# Caenorhabditis elegans CELE_Y54G11A.17, L51_S25_CI-B8 domain-containing protein

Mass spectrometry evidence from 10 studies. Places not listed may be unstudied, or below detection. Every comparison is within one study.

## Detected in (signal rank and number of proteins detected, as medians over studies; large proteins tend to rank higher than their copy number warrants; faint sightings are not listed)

young adult — #2300 of 4900 (1 study)
gonad — #1700 of 2500 (1 study)
whole animal — #2500 of 5200 (2 studies, 1600 to 3400)
whole body — #2700 of 5100 (3 studies, 2100 to 3200)
whole organism — #3000 of 4500 (2 studies, 2600 to 3300)

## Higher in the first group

daf-2(e1370) vs wild type, both at day 15 of adulthood [whole adult C. elegans worms]: 2.1× (n=4)

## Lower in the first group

day 6 vs day 0, wild type [insoluble protein aggregates from Caenorhabditis elegans]: 1.9× (n=3)
day 15 vs day 1 of adulthood, wild type [whole adult C. elegans worms]: 3× (n=4)

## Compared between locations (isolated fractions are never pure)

gonad vs intestine [Caenorhabditis elegans]: 4.9× higher (n=3)